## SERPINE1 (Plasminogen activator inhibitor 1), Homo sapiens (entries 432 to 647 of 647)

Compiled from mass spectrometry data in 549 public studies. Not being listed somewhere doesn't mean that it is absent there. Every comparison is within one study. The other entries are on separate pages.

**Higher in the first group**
human A549 lung carcinoma cells | cisplatin vs dimethylformamide vehicle | 3.5-fold (n=5)
human A549 lung epithelial cells carrying an ISG15-promoter Renilla reporter (AIR cells) | IFN-beta deltaS13 10x vs mock | 1.9-fold (n=3)
human A549-ACE2 cells | tubercidin vs DMSO, SARS-CoV infected | 1.8-fold (n=4)
human A549-ACE2 cells | tubercidin vs DMSO, SARS-CoV-2 infected | 1.9-fold (n=4)
primary human alveolar type 2 epithelial cells cultured in decellularized human lung slices (newly synthesized proteins) | TGF-β1 (2 ng/ml, days 7-13) vs untreated, both at day 13 | 44-fold (n=4)
albumin-depleted amniotic fluid from pregnant women | about 31-33 weeks vs about 20 weeks of gestation | 1.9-fold (n=7)
albumin-depleted amniotic fluid from pregnant women | about 31-33 weeks vs about 26 weeks of gestation | 2.1-fold (n=7)
differentiated polarized monolayers of human ARPE-19 cells | LPS (24 h) vs untreated | 1.7-fold (n=3)
human ASC/TERT1 adipose-derived mesenchymal stem cells carrying an empty vector | osteogenic induction for 14 days vs growth medium (day 0), mock control cells | 2-fold (n=3)
blood plasma fractions of elderly patients after depletion of abundant proteins | activated platelet-rich plasma vs platelet-poor plasma | 7.2-fold (n=32)
extracellular vesicles from conditioned medium of human bone marrow mesenchymal stromal cells vs extracellular vesicles prepared from unconditioned platelet lysate-supplemented culture medium | active MSC-EV preparations vs platelet lysate EV control | 3.8-fold (n=3)
primary human brain microvascular endothelial cells | paraquat (100 µM, 24 h) vs untreated | 2.2-fold (n=3)
primary normal human bronchial epithelial cells (NHBE) grown in culture | SARS-CoV infection vs mock, both vehicle-treated | 1.6-fold (n=6)
primary normal human bronchial epithelial cells (NHBE) grown in culture | SARS-CoV-2 infection vs mock, both vehicle-treated | 2-fold (n=6)
human BT-549 breast cancer cells vs human MCF-10A breast epithelial cells | BT-549 triple-negative breast cancer cells vs non-tumorigenic MCF-10A cells | 2.3-fold (n=9)
cerebrospinal fluid from human patients | subarachnoid hemorrhage vs control | 2.7-fold (n=4)
conditioned basal media from primary human coronary artery smooth muscle cells | L37AY40A mutant anastellin (30 µM, 24 h) vs untreated | 1.7-fold (n=3)
cultured human cells | covalent PIN1 inhibitor CL41 vs DMSO | 2-fold (n=2)
cultured human cells | covalent PIN1 inhibitor CL71 vs DMSO | 1.4-fold (n=2)
cultured human cells | covalent PIN1 inhibitor CL74 vs DMSO | 1.7-fold (n=2)
cultured human cells (FamC set) | Torin plus ATR inhibitor vs Torin alone | 1.4-fold (n=4)
cultured human cells (FamB set) | Torin vs DMSO | 1.4-fold (n=4)
secreted proteins in serum-free culture supernatant of primary human dermal fibroblasts | P2 + P5 peptides vs untreated | 2.6-fold (n=3)
embryoid bodies differentiated from human hi12 iPSCs vs human hi12 induced pluripotent stem cells | embryoid bodies vs iPSCs | 1.5-fold (n=3)
embryoid bodies differentiated from human HS980 embryonic stem cells vs human HS980 embryonic stem cells | embryoid body differentiation vs undifferentiated stem cells | 1.9-fold (n=3)
human fibroblast cells | Sendai virus (4 h) vs uninfected | 1.4-fold (n=2)
human fibroblast cells | Sendai virus (6 h) vs uninfected | 1.8-fold (n=2)
human fibroblast cells | Sendai virus (8 h) vs uninfected | 1.7-fold (n=2)
human foreskin fibroblasts (HFF) | 1 uM niclosamide vs DMSO | 3.5-fold (n=3, technical repeats)
human foreskin fibroblasts (HFF) | 10 uM niclosamide vs DMSO | 6.6-fold (n=3, technical repeats)
conditioned medium of patient-derived human glioblastoma cell lines MGG4, MGG6 and MGG8 | differentiated glioma cells vs glioma stem-like cells | 15-fold (n=3)
human HCC827 lung adenocarcinoma cells | gefitinib-resistant HCC827/GR vs parental HCC827 | quantified only in GR resistant (n=3)
human HCCLM3 hepatocellular carcinoma cells | TGFB1 (10 ng/mL, 48 h) vs untreated | 16-fold (n=3)
culture medium of differentiated human HepaRG cells | 1 µM tebufenpyrad (24 h) vs DMSO solvent control | 2.4-fold (n=3)
culture medium of differentiated human HepaRG cells | 5 µM tebufenpyrad (24 h) vs DMSO solvent control | 3.3-fold (n=3)
differentiated human HepaRG hepatocyte-like cells | middle-dose deoxynivalenol vs DMSO vehicle | 2.1-fold (n=4)
differentiated human HepaRG hepatocyte-like cells | high-dose deoxynivalenol vs DMSO vehicle | 3.5-fold (n=4)
human HepG2 hepatoma cells | acetaminophen plus interleukin-6 vs interleukin-6 alone | 5.6-fold (n=3)
human HepG2 hepatoma cells | diclofenac plus interleukin-6 vs interleukin-6 alone | 1.7-fold (n=3)
human HepG2 hepatoma cells | acetaminophen vs DMSO vehicle | 6.3-fold (n=3)
human HepG2 hepatoma cells | diclofenac vs DMSO vehicle | 1.7-fold (n=3)
human HepG2 cells | DFX (iron chelator) treatment vs untreated | 2.6-fold (n=3)
human HFF-1 foreskin fibroblasts | HCMV infection (72 h) vs mock, in wild-type cells | 1.9-fold (n=4)
human HFFF-TERT fibroblasts | vaccinia virus 4 h vs 18 h mock | 1.7-fold (n=3)
human HFFF-TERT fibroblasts | vaccinia virus 6 h vs 18 h mock | 1.4-fold (n=3)
human HFFF-TERT fibroblasts | MG132 (from 2 h after infection) vs no MG132, in vaccinia virus infection at 12 h | 1.8-fold (n=3)
human HMC3 microglia cells | PLD3 knockout vs wild type | 1.5-fold (n=3)
human HT-1080 fibrosarcoma cells | miR-940 overexpression vs control pre-miR transfection | 2.3-fold (n=4)
human HT-1080 fibrosarcoma cells | elesclomol with CuCl2 vs vehicle (DMSO) | 1.7-fold (n=3)
human HT-1080 fibrosarcoma cells | RSL3 vs vehicle (DMSO) | 1.7-fold (n=3)
human HT-1080 cells | NCGC-6782 (1 µM, 24 h) vs DMSO | 2.6-fold (n=4)
human HT-1080 cells | PSTK knockout vs wild type | 1.5-fold (n=5)
human HT29 colorectal cancer cells | PHD2 and GSTP1 double knockout vs control | 6.6-fold (n=3)
human hTERT RPE-1 retinal pigment epithelial cells | ionizing radiation-induced senescence vs proliferating cells | 2.3-fold (n=4)
human Huh7 hepatoma cells | 1 mM FAC vs untreated | 2-fold (n=4)
human Huh7 hepatoma cells | 10 mM FAC vs untreated | 4.1-fold (n=4)
human Huh7 hepatoma cells | 1 mM FAC with copper vs untreated | 2.2-fold (n=4)
human Huh7 hepatoma cells | 10 mM FAC with copper vs untreated | 4.9-fold (n=4)
induced hepatocytes differentiated from human iPSCs in culture vs human induced pluripotent stem cells | induced hepatocytes vs iPSCs, both control | quantified only in iHep control (n=5)
decellularized extracellular matrix deposited by iPSC-derived cardiac fibroblasts | pro-fibrotic conditions (no bFGF, higher seeding density) vs control (bFGF) | 1.9-fold (n=3)
human iPSC-derived cardiomyocytes | day 60 vs day 5 of maturation, wild type | 7.7-fold (n=3)
human iPSC-derived cardiomyocytes | day 60 vs day 5 of maturation, cTnC D65A mutant | 61-fold (n=3)
human JMSU1 bladder cancer cells | erdafitinib-resistant vs parental | 3.5-fold (n=3)
human K562 leukemia cells | CDS2 knockout vs control sgRNA | quantified only in K562 sgCDS2 (n=4)
culture medium of human kidney PDGFRβ+ mesenchymal cells | TGF-β1 (24 h) vs untreated | 3.2-fold (n=3)
culture medium of human kidney PDGFRβ+ mesenchymal cells | TGF-β1 (48 h) vs untreated | 3.2-fold (n=3)
culture medium of human kidney PDGFRβ+ mesenchymal cells | TGF-β1 (72 h) vs untreated | 2.4-fold (n=3)
culture medium of human kidney PDGFRβ+ mesenchymal cells | TGF-β1 (96 h) vs untreated | 2.4-fold (n=3)
lung tissue of non-small cell lung cancer patients | lung tumor vs normal tumor-adjacent tissue | 4.8-fold (n=25)
early-stage non-small cell lung cancer tumours | squamous cell carcinoma vs adenocarcinoma | 1.3-fold (n=32)
human LX2 hepatic stellate cells | TGFb vs serum-free medium alone | 2.7-fold (n=3)
human LX-2 hepatic stellate cell line lysates | TGF-β1 vs untreated | 6.4-fold (n=6)
conditioned medium of human LX-2 hepatic stellate cell line | TGF-β1 vs untreated | 2.7-fold (n=4)
FACS-sorted green-labelled human M1B26 cells (transformed MCF10A derivative) vs FACS-sorted red-labelled human MCF10A breast epithelial cells | transformed M1B26 cells vs MCF10A cells | 1.7-fold (n=5)
cytosolic fraction of human MB135 myoblasts with inducible PABPN1 Ala16 | doxycycline-induced expanded PABPN1 (Ala16) vs vehicle | 1.9-fold (n=3)
human MCF10A cells | TGF-β1 (10 days) vs untreated | 21-fold (n=2)
human MCF-7 breast cancer cells | FGF2 (24 h) vs control | quantified only in FGF2 24 h (n=3)
human MCF-7 breast cancer cells | FGF4 (24 h) vs control | quantified only in FGF4 24 h (n=3)
human MDA-MB-231 breast cancer cells | PLXNB2 siRNA knockdown vs control siRNA, both as clusters | 2-fold (n=3)
human MDA-MB-231 breast cancer cells | palbociclib (7 days) vs DMSO, in serum-containing medium | 1.6-fold (n=2)
human MDA-MB-231 breast cancer cells | palbociclib (7 days) vs DMSO, serum-free medium for the last 24 h | 2.3-fold (n=3)
human MDA-MB-231 breast cancer cells vs human MCF-10A breast epithelial cells | MDA-MB-231 triple-negative breast cancer cells vs non-tumorigenic MCF-10A cells | 7.6-fold (n=9)
human MDA-MB-231 breast cancer cells | WEHI-092 (10 µM, 24 h) vs DMSO | 1.7-fold (n=5)
human MDA-MB-231 breast cancer cells | WEHI-092 (24 h) vs DMSO | 1.7-fold (n=5)
conditioned medium of human MIA PaCa-2 cells | MMP15 siRNA vs control siRNA | 1.7-fold (n=3)
conditioned medium of immortalized Duchenne muscular dystrophy human myotubes | TGFb1 (20 ng/ml, 5 h) vs untreated, both with control siRNA | 16-fold (n=3)
conditioned medium of immortalized Duchenne muscular dystrophy human myotubes | TGFb1 (20 ng/ml, 5 h) vs untreated, both with SETDB1 knockdown | 15-fold (n=3)
human NCI-H1944 lung adenocarcinoma cells | IFN-γ (48 h) vs no IFN-γ, both with PTP4A1 siRNA | 1.3-fold (n=3)
human NCI-H1975 lung carcinoma cells | TGF-beta (24 h) vs unstimulated | quantified only in H1975 TGF-beta (n=3)
human OV81.2 ovarian cancer cells | wheldone (1 µM, 24 h) vs DMSO | 1.9-fold (n=3)
human OVCAR8 ovarian cancer cells | LDN-57444 (10 µM, 48 h) vs DMSO control | 1.5-fold (n=4)
human PANC-1 pancreatic cancer cells | PRLX-93936 (500 nM, 10 h) vs DMSO | 2.4-fold (n=3)
conditioned medium of human pancreatic stellate cells | PDGFB vs DMSO | 1.7-fold (n=3)
human PC3 prostate cancer cells vs human RWPE-1 benign prostate epithelial cells | PC3 prostate cancer cells vs benign RWPE-1 cells, both in MEM | quantified only in PC3 (n=3)
human induced pluripotent stem cell-derived retinal pigment epithelium monolayers | 12 h after enzymatic dissociation vs undissociated monolayer | 2.1-fold (n=3)
human induced pluripotent stem cell-derived retinal pigment epithelium monolayers | 48 h after enzymatic dissociation vs undissociated monolayer | 1.5-fold (n=3)
human RPE1 cells arrested in G1 with palbociclib | palbociclib 6 days vs 2 days | 1.5-fold (n=3)
human RPE1 cells arrested in G1 with palbociclib | palbociclib alone (enlarged) vs palbociclib plus Torin1 for 6 days | 1.6-fold (n=3)
human RPE1 cells arrested in G1 with palbociclib | enlarged cells vs contact-inhibited cells, both in palbociclib for 6 days | 1.3-fold (n=3)
human SK-HEP-1 hepatocellular carcinoma cells | 3D culture vs 2D culture | 2-fold (n=4)
human SKOV3-IP1 ovarian cancer cells | 500 nM decitabine vs untreated | 3.8-fold (n=3)
human SUM159 breast cancer cells | MZ1-resistant vs parental | 2.6-fold (n=4)
human SW480 colorectal cancer cells | miR-497-5p mimic vs negative control mimic | 1.5-fold (n=3)
human T24 bladder cancer cells | 300 nM violacein (24 h) vs DMSO vehicle | 5.9-fold (n=5)
small extracellular vesicles from human triple-negative breast cancer cells | chloroquine vs untreated | 1.9-fold (n=3)
human U251 glioblastoma cells | 10 µM ALGERNON (72 h) vs untreated | 2.4-fold (n=3)
human U251 glioblastoma cells under continuous temozolomide treatment | temozolomide for 6 days vs untreated | quantified only in Day 6 (n=5)
human U251 glioblastoma cells under continuous temozolomide treatment | temozolomide for 10 days vs untreated | quantified only in Day 10 (n=5)
human U2OS osteosarcoma cells | Nutlin-3a (24 h) vs DMSO, in parental cells | 4.2-fold (n=10)
human U2OS osteosarcoma cells | Nutlin-3a (24 h) vs DMSO, in RFX7 knock-out cells | 2.8-fold (n=10)
human U-2 OS osteosarcoma cells | CPSF6 knockdown vs non-silencing control, both at 37 °C | 3.7-fold (n=4)
human U-2 OS osteosarcoma cells | CPSF6 knockdown vs non-silencing control, both at 32 °C | 2.4-fold (n=4)
human U-2 OS osteosarcoma cells | CPSF6 knockdown vs non-silencing control, both at 39 °C | 4.2-fold (n=4)
human UM-Chor1 chordoma cells expressing Cas9 | TBXT-inhibiting DARPin D4 vs control DARPin E3_5, both with non-targeting sgRNA | 9.3-fold (n=3)
human UM-Chor1 chordoma cells expressing Cas9 | TBXT-inhibiting DARPin D4 vs control DARPin E3_5, both with IGFBP3 knockout | 5.2-fold (n=3)
tissue-engineered human veins | reconditioning with whole blood vs decellularized | 3-fold (n=15)
human VL-17A cells (HepG2 derivative overexpressing alcohol dehydrogenase and CYP2E1) | 100 mM ethanol for 48 h vs untreated | 2.3-fold (n=5)
secreted proteins in culture medium of human WI-26 fibroblasts | GRASP55 knockout vs wild type | 1.6-fold (n=4)

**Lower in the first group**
human A549 cells | PR8 virus with NS1 F103/M106 infection vs mock | 1.8-fold (n=6)
conditioned medium of human adipocytes differentiated in culture from adipose-derived stem cells | HSL siRNA knockdown vs control GFP siRNA | 2-fold (n=8)
human ARPE-19 retinal pigment epithelial cells | Y-39983 ROCK inhibitor (1 µM, 48 h) vs vehicle control | 1.9-fold (n=3)
primary normal human bronchial epithelial cells (NHBE) grown in culture | DZNep vs vehicle, mock-infected | 2.1-fold (n=6)
primary normal human bronchial epithelial cells (NHBE) grown in culture | DZNep vs vehicle, SARS-CoV infected | 1.6-fold (n=6)
human clear cell renal cell carcinoma (ccRCC) cell line cells | STBD1 siRNA knockdown vs control siRNA | 1.7-fold (n=3)
cultured human cells | FBL knockdown vs scrambled control, 96 h | 1.5-fold (n=3)
secreted proteins in conditioned medium of cultured human cells | STM METTL3 inhibitor vs DMSO | 2.5-fold (n=4)
conditioned medium of human H1299 leader subpopulation cells vs conditioned medium of human H1299 follower subpopulation cells | leader vs follower subpopulation | 46-fold (n=4)
adipocytes differentiated in culture from stromal vascular fraction cells of human subcutaneous adipose tissue | rosiglitazone vs solvent control | 2.9-fold (n=7)
secretome of human fallopian tube secretory epithelial cells expanded in culture from tubal tissue | 5 µM clomiphene citrate (24 h) vs untreated | 1.6-fold (n=3)
cytoplasmic fraction of primary human foreskin fibroblasts | HSV-1 RF (3 h) vs mock | 3-fold (n=3)
immature hepatocytes (day 16 of differentiation) derived from human embryonic stem cells | HNF4A DNA-binding domain deletion vs wild type, at day 16 | 1.5-fold (n=4)
human HFE145 gastric epithelial cells | IQGAP1 knockout vs parental | 1.9-fold (n=4)
human HFF-1 foreskin fibroblast cells | monkeypox virus infection (24 h) vs mock infection (24 h) | 2.9-fold (n=5)
human HFFF-TERT fibroblasts | vaccinia virus 18 h vs 18 h mock | 1.8-fold (n=3)
human HFFF-TERT telomerase-immortalised foreskin fibroblasts | MVA infection (4 h) vs mock-infected | 1.6-fold (n=2)
human HFFF-TERT telomerase-immortalised foreskin fibroblasts | MVA infection (8 h) vs mock-infected | 2.3-fold (n=2)
human HFFF-TERT telomerase-immortalised foreskin fibroblasts | MVA infection (12 h) vs mock-infected | 3.1-fold (n=2)
human HFFF-TERT telomerase-immortalised foreskin fibroblasts | MVA infection (18 h) vs mock-infected | 2.7-fold (n=2)
human HFFF-TERT telomerase-immortalised foreskin fibroblasts | MVA infection with cytosine arabinoside (18 h) vs mock-infected | 2-fold (n=2)
human HMC3 microglial cells | narciclasine (24 h) vs DMSO | 2-fold (n=3)
human HMC3 microglial cells | Torin2 (24 h) vs DMSO | 1.6-fold (n=3)
ionizing radiation-induced senescent human hTERT RPE-1 cells | PRDX6 siRNA vs non-targeting siRNA, in senescent cells | 8.4-fold (n=8)
human hTERT-RPE-1 cells synchronised with palbociclib | 15 h (M/early G1) vs 0 h after release from palbociclib arrest | 1.3-fold (n=2)
human Huh7 hepatoma cells | MERS-CoV infection (24 h) vs mock | 2.2-fold (n=3)
human Huh7 hepatoma cells | SARS-CoV infection (24 h) vs mock | 1.3-fold (n=3)
secretome (conditioned medium) of human Huh-7 cells | 5 uM alpha-amanitin (24 h) vs DMSO control | 2.8-fold (n=2)
proliferative early-passage human IMR90 lung fibroblasts | DMAG-17 (3 days) vs untreated | 2.9-fold (n=3)
human induced pluripotent stem cells 201B7 vs human dermal fibroblasts HDF1388 in culture | iPSC 201B7 vs parental dermal fibroblasts | quantified only in Fibroblasts (n=3)
immortalized human KM155C25 skeletal muscle satellite cells | differentiation day 1 (24 h) vs proliferating myoblasts (day -1) | 3.7-fold (n=3)
immortalized human KM155C25 skeletal muscle satellite cells | differentiation day 2 (48 h) vs proliferating myoblasts (day -1) | 5.7-fold (n=3)
immortalized human KM155C25 skeletal muscle satellite cells | differentiation day 3 (72 h) vs proliferating myoblasts (day -1) | 6.5-fold (n=3)
immortalized human KM155C25 skeletal muscle satellite cells | differentiation day 4 (96 h) vs proliferating myoblasts (day -1) | 6.2-fold (n=3)
human LX2 hepatic stellate cells | A-83-01 vs no inhibitor, both with TGFb | 2.9-fold (n=3)
human LX2 hepatic stellate cells | 25% cell-free amniotic fluid vs none, both with TGFb | 1.8-fold (n=3)
conditioned culture medium of human Man-13 embryonic stem cells | E6 medium (no FGF2 or TGFβ, 48 h) vs E8 medium | 2.9-fold (n=4)
human MDA-MB-231 triple-negative breast cancer cells | cisplatin-resistant vs cisplatin-sensitive | 1.7-fold (n=3)
serum-free culture medium of human MDA-MB-231 breast cancer cells | palbociclib (7 days) vs DMSO | 1.4-fold (n=3)
human MDA-MB-231 breast cancer cells | CASP3 shRNA vs scrambled shRNA, 3 days after transduction | 1.4-fold (n=2)
human MDA-MB-231 breast cancer cells | FBL siRNA vs control siRNA (72 h) | 1.8-fold (n=5)
immortalized human skeletal muscle cells (7304.1 line) in differentiation medium vs immortalized human skeletal muscle cells (7304.1 line) in proliferation medium | differentiation medium vs proliferation medium | 8.3-fold (n=3)
primary human myotubes differentiated in culture from skeletal muscle myoblasts in serum-free medium | IGF1 supplementation vs none, day 8 of differentiation | 3.9-fold (n=4)
primary human myotubes differentiated in culture from skeletal muscle myoblasts in serum-free medium | IGF1 supplementation vs none, day 9 of differentiation | 5.9-fold (n=4)
primary human myotubes differentiated in culture from skeletal muscle myoblasts in serum-free medium | IGF1 supplementation vs none, day 10 of differentiation | 2.4-fold (n=4)
human PANC-1 pancreatic cancer cells | RMC-7977 (24 h) vs DMSO | 2.6-fold (n=3)
human PANC-1 pancreatic cancer cells | RMC-7977 (168 h) vs DMSO | 1.6-fold (n=3)
human PANC-1 pancreatic cancer cells | P3H1 siRNA vs control siRNA | 2.3-fold (n=3)
human PaTu-8902 pancreatic cancer cells | 5 uM brequinar (24 h) vs DMSO | 1.6-fold (n=3)
human PaTu-8988T pancreatic cancer cells | 5 uM brequinar (24 h) vs DMSO | 2.1-fold (n=3)
human PC-3 prostate cancer cells | long-term zinc treatment vs untreated | quantified only in PC-3 control (n=3)
bioprinted 3D vascularized placenta barrier tissue models made from primary human trophoblasts and stroma cells | late-stage vs early-stage model | 3.7-fold (n=3)
primary human hepatocytes in culture | diclofenac (6 h) vs untreated | 1.6-fold (n=3)
primary human retinal endothelial cells | miR-143 mimic vs scrambled control miRNA | 3.2-fold (n=4)
human RPE-1 cell lysates | ADAMTS9 knockout vs wild type | 1.9-fold (n=4)
in vitro differentiated human SGBS adipocytes | 10 µM TBBPS vs DMSO (4 days) | 1.7-fold (n=4)
membrane protein fraction (Triton X-114 detergent phase) of human SHEP21N neuroblastoma cells | 50 nM IMP1088 for 18 h vs DMSO | 1.5-fold (n=3)
human SH-SY5Y neuroblastoma cells | retinoic acid then retinoic acid plus TPA in 10% FBS for 6 days vs undifferentiated | 2-fold (n=3)
human SH-SY5Y neuroblastoma cells | retinoic acid in 3% FBS for 6 days vs undifferentiated | 2.2-fold (n=3)
human SH-SY5Y neuroblastoma cells | differentiation for 10 days vs undifferentiated, wild type | 3.8-fold (n=3)
PMA-differentiated human THP-1 macrophages | MVA infection (12 h) vs mock-infected (12 h) | 2.4-fold (n=2)
PMA-differentiated human THP-1 macrophages | heat-inactivated MVA (12 h) vs mock-infected (12 h) | 1.6-fold (n=2)
human U251 glioblastoma cells | 10 µM L41 (72 h) vs untreated | 2.7-fold (n=3)
human U-2 OS osteosarcoma cells | 32 °C vs 37 °C in non-silencing control cells | 2.1-fold (n=4)
human U-2 OS osteosarcoma cells | 32 °C vs 37 °C in CPSF6 knockdown cells | 3.3-fold (n=4)
human umbilical vein endothelial cells (HUVEC) cultured under flow or static conditions | laminar shear stress vs static | 1.6-fold (n=4)

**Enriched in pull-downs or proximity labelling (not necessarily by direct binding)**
anti-HA pull-downs from human A549 cells constitutively expressing HA-tagged proteins | HA-calnexin pull-down vs HA tag alone, mock-infected | 10000-fold (n=4)
anti-HA pull-downs of ER-enriched post-mitochondrial fractions from human A549 cells | calnexin-HA pull-down vs untagged-cell pull-down, mock-infected | 4.2-fold (n=6)
streptavidin pull-downs of biotinylated proteins from human ARPE-19 cells stably expressing BirA* fusions | TMEM98-BirA* pull-down vs BirA* alone | 2.5-fold (n=3)
anti-HA Lyso-IP from human ARPE19 cells | TMEM192-HA Lyso-IP of wild type cells vs cells without HA tag | 4.7-fold (n=4)
anti-EZH1 pull-downs from human fibroblasts vs anti-IgG pull-downs from human fibroblasts | EZH1 pull-down vs IgG control, quiescent cells | quantified only in Quiescent EZH1 (n=3)
streptavidin pull-downs of biotinylated secreted proteins from human HT1080 cells | TurboID-TIMP2 pull-down vs TurboID alone, both with concanavalin A | 4.2-fold (n=2)
streptavidin pull-downs of biotinylated secreted proteins from human HT1080 cells | TurboID-TIMP2 pull-down vs TurboID alone, both with PMA | 2.7-fold (n=2)
anti-AAK1 immunoprecipitates from human hTERT RPE1 cells | anti-AAK1 IP from wild-type vs AAK1 knockout cells | 6-fold (n=4)
streptavidin pull-downs of glycan-crosslinked ligand-receptor complexes from human pancreatic stellate cells (PSC line) | PLAU pull-down vs BSA control | 2.8-fold (n=3)
primary high-grade serous ovarian cancer cells derived from patient ascites and cultured ex vivo | 3D spheres enriched for cancer stem cells vs adherent 2D culture | 1.9-fold (n=10)

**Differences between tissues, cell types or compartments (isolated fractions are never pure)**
Homo sapiens culture medium | amniotic mesenchymal stem cell medium vs amniotic epithelial cell medium | 2.7-fold higher (n=3)
guanidine-HCl extracts of thoracic aortic aneurysm tissue from patients | heparin cation exchange peak vs protein extract | 8.1-fold higher (n=4)
Homo sapiens culture medium | CAF secretome vs colorectal cancer cell secretome | 1.6-fold higher (n=9)
Homo sapiens | cancer-associated fibroblasts vs cancer cell lines | 5.2-fold higher (n=3)
Homo sapiens cardiac progenitor cells extracellular vesicles | P1 subpopulation vs unfractionated bulk sEVs | 2.9-fold lower (n=4)
small extracellular vesicles from human cardiac progenitor cell cultures, SEC-separated | P1 vs P2 subpopulation | 1.9-fold lower (n=4)
Homo sapiens | embryonic stem cells vs foreskin fibroblasts | quantified only in Fibroblasts (n=3)
Homo sapiens | fibroblasts vs embryonic stem cells | 4.1-fold higher (n=3)
Homo sapiens | fibroblasts vs iPSCs | 9.8-fold higher (n=3)
Homo sapiens | foreskin fibroblasts vs H9 embryonic stem cells | 5-fold higher (n=3)
Homo sapiens | foreskin fibroblasts vs HS980 embryonic stem cells | 6.2-fold higher (n=3)
Homo sapiens foreskin fibroblasts | nuclear vs cytoplasmic fraction, mock-infected | 3.2-fold lower (n=3)
Homo sapiens plasma membrane | HBMEC/ciB vs hCMEC/D3 plasma membrane | 2.2-fold higher (n=3)
Homo sapiens | hepatic stellate cells vs hepatocytes | quantified only in Stellate cells (n=3)
Homo sapiens | HepG2 cells vs PH5CH hepatocytes | 3-fold lower (n=3)
Homo sapiens | HLE cells vs PH5CH hepatocytes | 4.9-fold higher (n=3)
extracellular vesicles from human MDA-MB-231 breast cancer cells | MoVes vs small EVs | 1.8-fold lower (n=3)
serum-free conditioned medium of human MRC5 lung fibroblasts | extracellular vesicle fraction vs soluble factor fraction | 24-fold lower (n=5)
Homo sapiens | RKO cells vs iPSCs | 11-fold higher (n=3)
human SW480 colorectal cancer cells | small membrane-bound remnants vs cell lysate | 500-fold higher (n=3)
Homo sapiens | fibroblast-like synoviocytes vs mesenchymal stromal cells | 3.4-fold lower (n=5)
Homo sapiens trophectoderm stem cells | extracellular vesicles vs whole cell lysate | 3-fold higher (n=6)